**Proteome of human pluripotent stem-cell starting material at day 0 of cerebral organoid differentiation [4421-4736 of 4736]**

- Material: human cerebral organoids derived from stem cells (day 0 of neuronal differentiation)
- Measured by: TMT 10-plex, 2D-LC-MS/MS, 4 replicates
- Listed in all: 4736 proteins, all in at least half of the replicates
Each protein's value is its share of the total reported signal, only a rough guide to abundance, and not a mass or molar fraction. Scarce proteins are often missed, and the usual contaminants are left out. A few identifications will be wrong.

4421. Cdc42-interacting protein 4 (TRIP10): 1.9 ppm, found in 3 of 4
4422. Glypican-6 (GPC6): 1.9 ppm, found in 2 of 4
4423. Clavesin-2 (CLVS2/CLVS1): 1.9 ppm, found in 3 of 4
4424. Peregrin (BRPF1): 1.9 ppm, found in 3 of 4
4425. UPF0598 protein C8orf82 (C8orf82): 1.9 ppm, found in 2 of 4
4426. DNA polymerase delta subunit 3 (POLD3): 1.9 ppm, found in 3 of 4
4427. tRNA N6-adenosine threonylcarbamoyltransferase, mitochondrial (OSGEPL1): 1.9 ppm, found in 3 of 4
4428. Bromodomain adjacent to zinc finger domain protein 2B (BAZ2B): 1.9 ppm
4429. Microtubule cross-linking factor 1 (MTCL1): 1.9 ppm, found in 2 of 4
4430. Glycerol kinase (GK/GK3): 1.9 ppm, found in 3 of 4
4431. Repulsive guidance molecule A (RGMA): 1.9 ppm, found in 3 of 4
4432. Vacuolar protein sorting-associated protein 37B (VPS37B): 1.9 ppm, found in 2 of 4
4433. Sialate O-acetylesterase (SIAE): 1.9 ppm
4434. Nucleoside diphosphate kinase 6 (NME6): 1.8 ppm, found in 2 of 4
4435. Procollagen galactosyltransferase 2 (COLGALT2): 1.8 ppm, found in 2 of 4
4436. Atypical kinase COQ8B, mitochondrial (COQ8B): 1.8 ppm, found in 2 of 4
4437. Endothelin receptor type B (EDNRB): 1.8 ppm, found in 2 of 4
4438. Synemin (SYNM): 1.8 ppm, found in 2 of 4
4439. Leucine-rich repeat-containing protein 20 (LRRC20): 1.8 ppm, found in 3 of 4
4440. Dual specificity calcium/calmodulin-dependent 3',5'-cyclic nucleotide phosphodiesterase 1B (PDE1B): 1.8 ppm
4441. Uncharacterized protein KIAA0930 (KIAA0930): 1.8 ppm, found in 2 of 4
4442. Protein MON2 homolog (MON2): 1.8 ppm
4443. Anoctamin-8 (ANO8): 1.7 ppm, found in 3 of 4
4444. Laminin subunit alpha-5 (LAMA5): 1.7 ppm, found in 2 of 4
4445. LETM1 domain-containing protein 1 (LETMD1): 1.7 ppm, found in 3 of 4
4446. N-chimaerin (CHN1): 1.7 ppm, found in 3 of 4
4447. YTH domain-containing family protein 3 (YTHDF3): 1.7 ppm, found in 2 of 4
4448. Guanylate cyclase soluble subunit alpha-2 (GUCY1A2): 1.7 ppm, found in 2 of 4
4449. Ubiquitin domain-containing protein 2 (UBTD2/UBTD1): 1.7 ppm, found in 3 of 4
4450. Iduronate 2-sulfatase (IDS): 1.7 ppm, found in 2 of 4
4451. Ras-related protein Rab-34 (RAB34): 1.7 ppm, found in 2 of 4
4452. Actin-related protein 6 (ACTR6): 1.7 ppm, found in 2 of 4
4453. Secretory carrier-associated membrane protein 2 (SCAMP2): 1.7 ppm, found in 2 of 4
4454. Calcium/calmodulin-dependent protein kinase type IV (CAMK4): 1.7 ppm, found in 2 of 4
4455. Tripartite motif-containing protein 46 (TRIM46): 1.7 ppm, found in 3 of 4
4456. Aurora kinase B (AURKB): 1.7 ppm, found in 2 of 4
4457. Aminoacylase-1 (ACY1): 1.7 ppm
4458. Bromodomain adjacent to zinc finger domain protein 1A (BAZ1A): 1.7 ppm, found in 3 of 4
4459. Mitochondrial protein C2orf69 (C2orf69): 1.7 ppm
4460. Haloacid dehalogenase-like hydrolase domain-containing protein 3 (HDHD3): 1.7 ppm, found in 2 of 4
4461. UPF0488 protein C8orf33 (C8orf33): 1.6 ppm, found in 2 of 4
4462. Integrator complex subunit 9 (INTS9): 1.6 ppm, found in 2 of 4
4463. Cx9C motif-containing protein 4 (CMC4): 1.6 ppm, found in 2 of 4
4464. Large ribosomal subunit protein bL21m (MRPL21): 1.6 ppm, found in 3 of 4
4465. Fibronectin (FN1): 1.6 ppm, found in 2 of 4
4466. Very low-density lipoprotein receptor (VLDLR): 1.6 ppm, found in 2 of 4
4467. Protein FRG1 (FRG1): 1.6 ppm, found in 2 of 4
4468. Glycerophosphoinositol inositolphosphodiesterase GDPD2 (GDPD2): 1.6 ppm, found in 2 of 4
4469. CGG triplet repeat-binding protein 1 (CGGBP1): 1.6 ppm, found in 2 of 4
4470. Slit homolog 2 protein (SLIT2): 1.6 ppm, found in 3 of 4
4471. Phospholipid phosphatase-related protein type 3 (PLPPR3): 1.6 ppm
4472. Protein FAM118B (FAM118B): 1.5 ppm, found in 3 of 4
4473. Guanidinoacetate N-methyltransferase (GAMT): 1.5 ppm, found in 3 of 4
4474. AP-3 complex subunit mu-2 (AP3M2): 1.5 ppm, found in 2 of 4
4475. T-complex protein 11-like protein 1 (TCP11L1): 1.5 ppm, found in 2 of 4
4476. Fibulin-1 (FBLN1): 1.5 ppm, found in 2 of 4
4477. Bifunctional peptidase and (3S)-lysyl hydroxylase JMJD7 (JMJD7): 1.5 ppm, found in 2 of 4
4478. HAUS augmin-like complex subunit 1 (HAUS1): 1.5 ppm, found in 2 of 4
4479. PCI domain-containing protein 2 (PCID2): 1.5 ppm, found in 3 of 4
4480. BCAS3 microtubule associated cell migration factor (BCAS3): 1.5 ppm, found in 3 of 4
4481. E3 ubiquitin-protein ligase HACE1 (HACE1): 1.5 ppm, found in 2 of 4
4482. Intercellular adhesion molecule 5 (ICAM5): 1.5 ppm, found in 2 of 4
4483. DNA repair endonuclease XPF (ERCC4): 1.5 ppm, found in 2 of 4
4484. Zinc finger CCCH domain-containing protein 13 (ZC3H13): 1.5 ppm, found in 2 of 4
4485. Molybdopterin synthase catalytic subunit (MOCS2): 1.5 ppm, found in 2 of 4
4486. Zinc finger CCHC domain-containing protein 17 (ZCCHC17): 1.5 ppm, found in 2 of 4
4487. Plakophilin-4 (PKP4): 1.5 ppm, found in 2 of 4
4488. Leucyl-cystinyl aminopeptidase (LNPEP): 1.5 ppm, found in 2 of 4
4489. Ephrin type-A receptor 7 (EPHA7/EPHA6): 1.5 ppm, found in 2 of 4
4490. Replication termination factor 2 (RTF2): 1.5 ppm, found in 2 of 4
4491. 85/88 kDa calcium-independent phospholipase A2 (PLA2G6): 1.4 ppm, found in 2 of 4
4492. Zinc finger protein 346 (ZNF346): 1.4 ppm, found in 2 of 4
4493. Zinc finger protein 3 (ZNF3): 1.4 ppm, found in 2 of 4
4494. Protein TASOR (TASOR): 1.4 ppm, found in 3 of 4
4495. Zinc finger protein 706 (ZNF706): 1.4 ppm, found in 2 of 4
4496. Vacuolar ATPase assembly protein VMA22 (VMA22): 1.4 ppm, found in 3 of 4
4497. Inositol hexakisphosphate kinase 1 (IP6K1): 1.4 ppm
4498. Glycerophosphodiester phosphodiesterase 1 (GDE1): 1.4 ppm, found in 2 of 4
4499. 40-kDa huntingtin-associated protein (F8A1): 1.4 ppm, found in 2 of 4
4500. Protein MEMO1 (MEMO1): 1.4 ppm, found in 2 of 4
4501. Autophagy-related protein 9A (ATG9A): 1.4 ppm, found in 2 of 4
4502. Epidermal growth factor receptor (EGFR): 1.4 ppm, found in 2 of 4
4503. GPI alpha-1,4-mannosyltransferase I, catalytic subunit (PIGM): 1.4 ppm
4504. Transmembrane protein 230 (TMEM230): 1.4 ppm, found in 2 of 4
4505. Metal transporter CNNM2 (CNNM2): 1.4 ppm, found in 2 of 4
4506. Mediator of RNA polymerase II transcription subunit 27 (MED27): 1.4 ppm, found in 2 of 4
4507. Ras GTPase-activating protein 2 (RASA2): 1.4 ppm, found in 2 of 4
4508. Stathmin-3 (STMN3): 1.4 ppm, found in 2 of 4
4509. Protocadherin-1 (PCDH1): 1.4 ppm, found in 2 of 4
4510. Choline-phosphate cytidylyltransferase B (PCYT1B): 1.4 ppm, found in 2 of 4
4511. Syntaxin-1A (STX1A): 1.4 ppm, found in 2 of 4
4512. Zinc finger matrin-type protein 4 (ZMAT4): 1.4 ppm, found in 2 of 4
4513. Probable JmjC domain-containing histone demethylation protein 2C (JMJD1C): 1.4 ppm, found in 2 of 4
4514. Ubiquitin-conjugating enzyme E2 R2 (UBE2R2): 1.3 ppm, found in 2 of 4
4515. Serine dehydratase-like (SDSL): 1.3 ppm, found in 2 of 4
4516. Hormone-sensitive lipase (LIPE): 1.3 ppm, found in 2 of 4
4517. Serine/threonine-protein kinase TBK1 (TBK1): 1.3 ppm, found in 3 of 4
4518. Formin-binding protein 1 (FNBP1): 1.3 ppm, found in 2 of 4
4519. Cytoplasmic dynein 1 intermediate chain 1 (DYNC1I1): 1.3 ppm
4520. Protein UXT (UXT): 1.3 ppm, found in 2 of 4
4521. Nuclear envelope integral membrane protein 1 (NEMP1): 1.3 ppm, found in 2 of 4
4522. Neurosecretory protein VGF (VGF): 1.3 ppm, found in 2 of 4
4523. Mediator of RNA polymerase II transcription subunit 30 (MED30): 1.3 ppm, found in 2 of 4
4524. CDKN2AIP N-terminal-like protein (CDKN2AIPNL): 1.3 ppm, found in 3 of 4
4525. Serine protease HTRA2, mitochondrial (HTRA2): 1.3 ppm, found in 2 of 4
4526. Guanine nucleotide-binding protein subunit beta-5 (GNB5): 1.3 ppm, found in 3 of 4
4527. 5'-nucleotidase domain-containing protein 3 (NT5DC3): 1.3 ppm, found in 2 of 4
4528. PDZ and LIM domain protein 3 (PDLIM3): 1.3 ppm, found in 2 of 4
4529. BAG family molecular chaperone regulator 3 (BAG3): 1.3 ppm, found in 2 of 4
4530. Egl nine homolog 1 (EGLN1): 1.3 ppm, found in 3 of 4
4531. Nucleoporin NUP42 (NUP42): 1.3 ppm, found in 2 of 4
4532. DNA polymerase alpha catalytic subunit (POLA1): 1.3 ppm, found in 2 of 4
4533. DNA-directed RNA polymerase III subunit RPC1 (POLR3A): 1.3 ppm, found in 2 of 4
4534. ADP-ribosylation factor-like protein 6 (ARL6): 1.3 ppm, found in 2 of 4
4535. EH domain-binding protein 1 (EHBP1/EHBP1L1): 1.2 ppm, found in 2 of 4
4536. Cell adhesion molecule 3 (CADM3): 1.2 ppm, found in 2 of 4
4537. Ubiquitin-associated and SH3 domain-containing protein B (UBASH3B): 1.2 ppm, found in 2 of 4
4538. RING finger protein unkempt homolog (UNK): 1.2 ppm, found in 2 of 4
4539. EF-hand domain-containing protein D2 (EFHD2): 1.2 ppm, found in 3 of 4
4540. Protein NipSnap homolog 3A (NIPSNAP3A): 1.2 ppm, found in 2 of 4
4541. Polyamine-modulated factor 1 (PMF1): 1.2 ppm, found in 2 of 4
4542. Protein unc-13 homolog A (UNC13A): 1.2 ppm, found in 2 of 4
4543. Serine/threonine-protein kinase ULK3 (ULK3): 1.2 ppm, found in 2 of 4
4544. Deubiquitinase OTUD6B (OTUD6B): 1.2 ppm, found in 2 of 4
4545. Trafficking protein particle complex subunit 9 (TRAPPC9): 1.2 ppm, found in 2 of 4
4546. APC membrane recruitment protein 2 (AMER2): 1.2 ppm, found in 2 of 4
4547. AP-5 complex subunit mu-1 (AP5M1): 1.2 ppm, found in 2 of 4
4548. BRCA2-interacting transcriptional repressor EMSY (EMSY): 1.2 ppm, found in 2 of 4
4549. Matrix metalloproteinase-15 (MMP15): 1.2 ppm, found in 2 of 4
4550. Lysine-specific demethylase 5A (KDM5A): 1.1 ppm, found in 2 of 4
4551. N-alpha-acetyltransferase 16, NatA auxiliary subunit (NAA16): 1.1 ppm, found in 2 of 4
4552. Rho guanine nucleotide exchange factor 1 (ARHGEF1/RTN4R): 1.1 ppm, found in 2 of 4
4553. Tyrosine-protein phosphatase non-receptor type 2 (PTPN2): 1.1 ppm, found in 2 of 4
4554. Protein kinase C epsilon type (PRKCE): 1.1 ppm, found in 2 of 4
4555. Ras-related protein Rab-32 (RAB32): 1.1 ppm, found in 2 of 4
4556. F-box/WD repeat-containing protein 11 (FBXW11): 1.1 ppm, found in 3 of 4
4557. Myc-associated zinc finger protein (MAZ): 1.1 ppm, found in 3 of 4
4558. Uncharacterized protein C1orf198 (C1orf198): 1.1 ppm, found in 2 of 4
4559. Caspase activity and apoptosis inhibitor 1 (CAAP1): 1.1 ppm, found in 2 of 4
4560. UBX domain-containing protein 2B (UBXN2B): 1.1 ppm, found in 2 of 4
4561. Protein THEM6 (THEM6): 1.1 ppm, found in 2 of 4
4562. Microtubule cross-linking factor 2 (MTCL2): 1.1 ppm, found in 3 of 4
4563. Conserved oligomeric Golgi complex subunit 2 (COG2): 1.1 ppm, found in 2 of 4
4564. Proprotein convertase subtilisin/kexin type 5 (PCSK5): 1.1 ppm, found in 3 of 4
4565. Protein SCAI (SCAI): 1.1 ppm, found in 3 of 4
4566. Ester hydrolase C11orf54 (C11orf54): 1 ppm, found in 2 of 4
4567. Vesicle-trafficking protein SEC22a (SEC22A): 1 ppm, found in 2 of 4
4568. E3 ubiquitin-protein ligase RBX1 (RBX1): 1 ppm, found in 2 of 4
4569. GTP-binding protein Di-Ras2 (DIRAS2): 1 ppm, found in 2 of 4
4570. tRNA (34-2'-O)-methyltransferase regulator WDR6 (WDR6): 1 ppm, found in 3 of 4
4571. Stonin-1 (STON1): 1 ppm, found in 2 of 4
4572. Protein FAM8A1 (FAM8A1): 1 ppm, found in 3 of 4
4573. Carbohydrate sulfotransferase 14 (CHST14): 1 ppm, found in 2 of 4
4574. Transcription termination factor 2 (TTF2): 1 ppm, found in 2 of 4
4575. Meteorin (METRN): 1 ppm, found in 3 of 4
4576. Liprin-beta-1 (PPFIBP1): 1 ppm, found in 3 of 4
4577. Retrotransposon-derived protein PEG10 (PEG10): 0.99 ppm, found in 2 of 4
4578. Ribonuclease T2 (RNASET2): 0.99 ppm, found in 2 of 4
4579. Protein DOP1B (DOP1B): 0.99 ppm, found in 2 of 4
4580. DALR anticodon-binding domain-containing protein 3 (DALRD3): 0.98 ppm, found in 2 of 4
4581. Translation factor GUF1, mitochondrial (GUF1): 0.98 ppm, found in 2 of 4
4582. Protein Daple (CCDC88C): 0.98 ppm, found in 2 of 4
4583. PSME3-interacting protein (PSME3IP1): 0.97 ppm, found in 2 of 4
4584. BTB/POZ domain-containing adapter for CUL3-mediated RhoA degradation protein 3 (KCTD10/TNFAIP1): 0.96 ppm, found in 2 of 4
4585. Telomerase Cajal body protein 1 (WRAP53): 0.96 ppm, found in 2 of 4
4586. Integrator complex subunit 8 (INTS8): 0.96 ppm, found in 2 of 4
4587. GTP-binding protein Rit1 (RIT1): 0.96 ppm, found in 3 of 4
4588. E3 ubiquitin-protein ligase synoviolin (SYVN1): 0.95 ppm, found in 2 of 4
4589. Bcl-2-like protein 13 (BCL2L13): 0.95 ppm, found in 2 of 4
4590. Septin-10 (SEPTIN10): 0.94 ppm, found in 2 of 4
4591. Tripartite motif-containing protein 67 (TRIM67): 0.92 ppm, found in 2 of 4
4592. Phosphatidylinositol-3,5-bisphosphate 3-phosphatase MTMR14 (MTMR14): 0.92 ppm, found in 2 of 4
4593. Hephaestin (HEPH): 0.92 ppm, found in 2 of 4
4594. Insulin-like growth factor-binding protein-like 1 (IGFBPL1): 0.91 ppm, found in 3 of 4
4595. POZ-, AT hook-, and zinc finger-containing protein 1 (PATZ1): 0.91 ppm, found in 2 of 4
4596. Adenylate cyclase type 6 (ADCY6/ADCY5): 0.91 ppm, found in 2 of 4
4597. Protein Wnt-5a (WNT5A): 0.9 ppm, found in 2 of 4
4598. Reticulon-4 receptor-like 2 (RTN4RL2): 0.9 ppm, found in 2 of 4
4599. Autophagy-related protein 2 homolog A (ATG2A): 0.89 ppm, found in 2 of 4
4600. Sulfite oxidase, mitochondrial (SUOX): 0.89 ppm, found in 2 of 4
4601. NADH dehydrogenase [ubiquinone] 1 beta subcomplex subunit 2, mitochondrial (NDUFB2): 0.89 ppm, found in 3 of 4
4602. mRNA-decapping enzyme 1B (DCP1B): 0.88 ppm, found in 2 of 4
4603. Zinc finger protein 512B (ZNF512B): 0.88 ppm, found in 3 of 4
4604. Serine hydrolase RBBP9 (RBBP9): 0.88 ppm, found in 2 of 4
4605. Polyphosphoinositide phosphatase (FIG4): 0.87 ppm, found in 3 of 4
4606. Histone-lysine N-methyltransferase SETD1A (SETD1A): 0.86 ppm, found in 2 of 4
4607. Solute carrier family 41 member 3 (SLC41A3/SLC41A1/SLC41A2): 0.86 ppm, found in 3 of 4
4608. Protein cereblon (CRBN): 0.85 ppm, found in 2 of 4
4609. Oxysterol-binding protein-related protein 3 (OSBPL3): 0.84 ppm, found in 3 of 4
4610. Receptor-type tyrosine-protein phosphatase eta (PTPRJ): 0.84 ppm, found in 2 of 4
4611. Epidermal growth factor receptor kinase substrate 8 (EPS8): 0.84 ppm, found in 2 of 4
4612. Ribonucleoprotein PTB-binding 2 (RAVER2): 0.84 ppm, found in 2 of 4
4613. Telomerase-binding protein EST1A (SMG6): 0.83 ppm, found in 3 of 4
4614. Actin-related protein 5 (ACTR5): 0.83 ppm, found in 2 of 4
4615. Prominin-1 (PROM1): 0.81 ppm, found in 2 of 4
4616. Kinase suppressor of Ras 1 (KSR1): 0.81 ppm, found in 2 of 4
4617. Alpha-1,6-mannosyl-glycoprotein 2-beta-N-acetylglucosaminyltransferase (MGAT2): 0.8 ppm, found in 3 of 4
4618. Outer dense fiber protein 2 (ODF2): 0.8 ppm, found in 2 of 4
4619. Nuclear receptor corepressor 1 (NCOR1): 0.79 ppm, found in 2 of 4
4620. Threonine--tRNA ligase 2, cytoplasmic (TARS3): 0.79 ppm
4621. Zinc finger C3HC-type protein 1 (ZC3HC1): 0.79 ppm, found in 2 of 4
4622. Dolichol-phosphate mannosyltransferase subunit 3 (DPM3): 0.78 ppm, found in 3 of 4
4623. Kazrin (KAZN): 0.77 ppm, found in 2 of 4
4624. SPATS2-like protein (SPATS2L): 0.77 ppm, found in 2 of 4
4625. SEC14 domain and spectrin repeat-containing protein 1 (SESTD1): 0.77 ppm, found in 2 of 4
4626. Transcription elongation factor A protein-like 5 (TCEAL5/TCEAL3/TCEAL6): 0.77 ppm, found in 2 of 4
4627. Poly(ADP-ribose) glycohydrolase (PARG): 0.77 ppm, found in 2 of 4
4628. Coiled-coil domain-containing protein 9 (CCDC9): 0.77 ppm, found in 2 of 4
4629. Multiple epidermal growth factor-like domains protein 10 (MEGF10): 0.76 ppm, found in 2 of 4
4630. EVI5-like protein (EVI5L): 0.76 ppm, found in 3 of 4
4631. UPF0606 protein KIAA1549 (KIAA1549): 0.76 ppm, found in 2 of 4
4632. Methyltransferase-like 26 (METTL26): 0.76 ppm, found in 2 of 4
4633. FMR1-interacting protein NUFIP2 (NUFIP2): 0.76 ppm, found in 2 of 4
4634. Small ribosomal subunit protein uS14m (MRPS14): 0.75 ppm, found in 2 of 4
4635. DDB1- and CUL4-associated factor 11 (DCAF11): 0.75 ppm, found in 2 of 4
4636. Pumilio homolog 2 (PUM2): 0.74 ppm, found in 2 of 4
4637. Probable E3 ubiquitin-protein ligase DTX3 (DTX3): 0.74 ppm, found in 2 of 4
4638. Non-homologous end-joining factor 1 (NHEJ1): 0.73 ppm, found in 2 of 4
4639. Phospholysine phosphohistidine inorganic pyrophosphate phosphatase (LHPP): 0.72 ppm, found in 3 of 4
4640. Tyrosine-protein phosphatase non-receptor type 9 (PTPN9): 0.71 ppm, found in 2 of 4
4641. Zinc finger protein OZF (ZNF146): 0.71 ppm, found in 2 of 4
4642. Vesicular inhibitory amino acid transporter (SLC32A1): 0.7 ppm, found in 2 of 4
4643. RanBP-type and C3HC4-type zinc finger-containing protein 1 (RBCK1): 0.7 ppm, found in 2 of 4
4644. Vesicular glutamate transporter 2 (SLC17A6): 0.69 ppm, found in 2 of 4
4645. Huntingtin-interacting protein 1-related protein (HIP1R): 0.68 ppm, found in 3 of 4
4646. Breast cancer anti-estrogen resistance protein 1 (BCAR1): 0.68 ppm, found in 2 of 4
4647. DNA replication complex GINS protein PSF2 (GINS2): 0.66 ppm, found in 2 of 4
4648. Stathmin-4 (STMN4): 0.66 ppm, found in 2 of 4
4649. Neuronal pentraxin-2 (NPTX2): 0.66 ppm, found in 2 of 4
4650. Leucine-rich repeat flightless-interacting protein 2 (LRRFIP2): 0.65 ppm, found in 2 of 4
4651. CAP-Gly domain-containing linker protein 1 (CLIP1): 0.64 ppm, found in 2 of 4
4652. Lymphocyte antigen 6H (LY6H): 0.64 ppm, found in 3 of 4
4653. Mediator of RNA polymerase II transcription subunit 29 (MED29): 0.64 ppm, found in 2 of 4
4654. Zinc finger protein 316 (ZNF316): 0.62 ppm, found in 2 of 4
4655. AT-rich interactive domain-containing protein 4B (ARID4B): 0.62 ppm, found in 2 of 4
4656. Phosphorylase b kinase regulatory subunit alpha, liver isoform (PHKA2): 0.62 ppm, found in 2 of 4
4657. TGF-beta receptor type-1 (TGFBR1): 0.61 ppm, found in 2 of 4
4658. Phospholipid-transporting ATPase ABCA3 (ABCA3): 0.59 ppm, found in 2 of 4
4659. tRNA (uracil-5-)-methyltransferase homolog A (TRMT2A): 0.59 ppm, found in 2 of 4
4660. NK-tumor recognition protein (NKTR): 0.59 ppm, found in 2 of 4
4661. NADP-dependent malic enzyme, mitochondrial (ME3): 0.59 ppm, found in 2 of 4
4662. Torsin-3A (TOR3A): 0.59 ppm, found in 2 of 4
4663. Disks large homolog 3 (DLG3): 0.58 ppm, found in 2 of 4
4664. Menin (MEN1): 0.56 ppm, found in 2 of 4
4665. Kin of IRRE-like protein 1 (KIRREL1): 0.55 ppm, found in 2 of 4
4666. Guanylate cyclase soluble subunit beta-1 (GUCY1B1): 0.55 ppm
4667. Protocadherin Fat 1 (FAT1): 0.55 ppm, found in 2 of 4
4668. TELO2-interacting protein 2 (TTI2): 0.54 ppm, found in 2 of 4
4669. Breast cancer metastasis-suppressor 1-like protein (BRMS1L): 0.54 ppm, found in 2 of 4
4670. Di-N-acetylchitobiase (CTBS): 0.54 ppm, found in 2 of 4
4671. Guanine nucleotide exchange factor VAV3 (VAV3): 0.54 ppm, found in 2 of 4
4672. Arf-GAP with SH3 domain, ANK repeat and PH domain-containing protein 3 (ASAP3): 0.52 ppm, found in 2 of 4
4673. Zinc finger ZZ-type and EF-hand domain-containing protein 1 (ZZEF1): 0.5 ppm, found in 3 of 4
4674. Calpain-7 (CAPN7): 0.5 ppm, found in 2 of 4
4675. Beta-1,3-galactosyltransferase 6 (B3GALT6): 0.49 ppm, found in 2 of 4
4676. Stonin-2 (STON2): 0.48 ppm, found in 2 of 4
4677. UPF0461 protein C5orf24 (C5orf24): 0.47 ppm, found in 2 of 4
4678. Sulfotransferase 4A1 (SULT4A1): 0.45 ppm, found in 2 of 4
4679. DnaJ homolog subfamily C member 16 (DNAJC16): 0.44 ppm, found in 2 of 4
4680. Phosphatidylinositol 4-kinase beta (PI4KB): 0.44 ppm, found in 2 of 4
4681. Bone morphogenetic protein receptor type-2 (BMPR2): 0.43 ppm, found in 2 of 4
4682. Isoamyl acetate-hydrolyzing esterase 1 homolog (IAH1): 0.43 ppm, found in 2 of 4
4683. Protein Wnt-7a (WNT7A): 0.42 ppm, found in 2 of 4
4684. RAD50-interacting protein 1 (RINT1): 0.41 ppm, found in 2 of 4
4685. Serine/threonine-protein phosphatase 2A 56 kDa regulatory subunit beta isoform (PPP2R5B): 0.4 ppm, found in 2 of 4
4686. Methionine-R-sulfoxide reductase B2, mitochondrial (MSRB2): 0.4 ppm, found in 2 of 4
4687. Mothers against decapentaplegic homolog 1 (SMAD1/SMAD5): 0.39 ppm, found in 2 of 4
4688. Catechol O-methyltransferase domain-containing protein 1 (COMTD1): 0.38 ppm, found in 2 of 4
4689. Myomegalin (PDE4DIP): 0.38 ppm, found in 3 of 4
4690. N-acetyl-beta-glucosaminyl-glycoprotein 4-beta-N-acetylgalactosaminyltransferase 1 (B4GALNT4): 0.38 ppm, found in 2 of 4
4691. Protein CUSTOS (CUSTOS): 0.37 ppm, found in 2 of 4
4692. Unhealthy ribosome biogenesis protein 2 homolog (URB2): 0.37 ppm, found in 2 of 4
4693. Stanniocalcin-2 (STC2): 0.37 ppm, found in 2 of 4
4694. Desmin (DES): 0.37 ppm, found in 2 of 4
4695. Mediator of RNA polymerase II transcription subunit 22 (MED22): 0.36 ppm, found in 2 of 4
4696. Cell cycle exit and neuronal differentiation protein 1 (CEND1): 0.36 ppm, found in 2 of 4
4697. Myoferlin (MYOF/DYSF): 0.36 ppm, found in 2 of 4
4698. Serine-protein kinase ATM (ATM): 0.35 ppm, found in 2 of 4
4699. Sideroflexin-5 (SFXN5): 0.35 ppm, found in 2 of 4
4700. Centrosomal protein of 85 kDa (CEP85): 0.34 ppm, found in 2 of 4
4701. Mitofusin-1 (MFN1): 0.34 ppm, found in 2 of 4
4702. Headcase protein homolog (HECA): 0.34 ppm
4703. Centrosomal protein of 41 kDa (CEP41): 0.32 ppm, found in 2 of 4
4704. E3 ubiquitin-protein ligase AMFR (AMFR): 0.32 ppm, found in 2 of 4
4705. SPARC-like protein 1 (SPARCL1): 0.32 ppm, found in 2 of 4
4706. Protein spire homolog 2 (SPIRE2): 0.32 ppm, found in 2 of 4
4707. Zinc finger protein 574 (ZNF574): 0.31 ppm, found in 2 of 4
4708. Endonuclease domain-containing 1 protein (ENDOD1): 0.28 ppm, found in 2 of 4
4709. ADP-ribosylation factor-like protein 6-interacting protein 6 (ARL6IP6): 0.28 ppm, found in 2 of 4
4710. ATP-binding cassette sub-family D member 1 (ABCD1): 0.27 ppm, found in 2 of 4
4711. Vacuolar protein sorting-associated protein 52 homolog (VPS52): 0.27 ppm, found in 2 of 4
4712. 2-(3-amino-3-carboxypropyl)histidine synthase subunit 1 (DPH1): 0.26 ppm, found in 2 of 4
4713. Zinc finger protein 771 (ZNF771): 0.26 ppm, found in 2 of 4
4714. Alpha-2,8-sialyltransferase 8B (ST8SIA2): 0.26 ppm, found in 2 of 4
4715. CAP-Gly domain-containing linker protein 3 (CLIP3): 0.25 ppm, found in 2 of 4
4716. Glutaminyl-peptide cyclotransferase-like protein (QPCTL): 0.25 ppm, found in 3 of 4
4717. Activating signal cointegrator 1 complex subunit 1 (ASCC1): 0.24 ppm, found in 2 of 4
4718. Leucine-rich repeat flightless-interacting protein 1 (LRRFIP1): 0.21 ppm, found in 2 of 4
4719. Ral guanine nucleotide dissociation stimulator-like 2 (RGL2): 0.21 ppm, found in 2 of 4
4720. Pleckstrin homology domain-containing family A member 7 (PLEKHA7): 0.21 ppm, found in 2 of 4
4721. Spastin (SPAST): 0.19 ppm, found in 2 of 4
4722. HAUS augmin-like complex subunit 5 (HAUS5): 0.19 ppm, found in 2 of 4
4723. Alpha-mannosidase 2x (MAN2A2): 0.19 ppm, found in 2 of 4
4724. Protein LRATD2 (LRATD2): 0.18 ppm, found in 2 of 4
4725. G protein-regulated inducer of neurite outgrowth 3 (GPRIN3): 0.18 ppm, found in 2 of 4
4726. Glycerophosphocholine phosphodiesterase GPCPD1 (GPCPD1): 0.17 ppm, found in 2 of 4
4727. Protein Churchill (CHURC1): 0.17 ppm, found in 2 of 4
4728. Microtubule nucleation factor SSNA1 (SSNA1): 0.17 ppm, found in 2 of 4
4729. Cullin-associated NEDD8-dissociated protein 2 (CAND2): 0.17 ppm, found in 2 of 4
4730. Transmembrane protein 161A (TMEM161A): 0.16 ppm, found in 2 of 4
4731. Cell death-inducing p53-target protein 1 (CDIP1): 0.14 ppm, found in 2 of 4
4732. CD99 antigen (CD99): 0.13 ppm, found in 2 of 4
4733. Voltage-dependent calcium channel beta subunit-associated regulatory protein (CBARP): 0.11 ppm, found in 2 of 4
4734. Anaphase-promoting complex subunit 4 (ANAPC4): 0.11 ppm, found in 2 of 4
4735. Reticulon-4 receptor (RTN4R): 0.1 ppm, found in 2 of 4
4736. Serine/threonine-protein phosphatase 6 regulatory subunit 1 (PPP6R1): 0.097 ppm, found in 2 of 4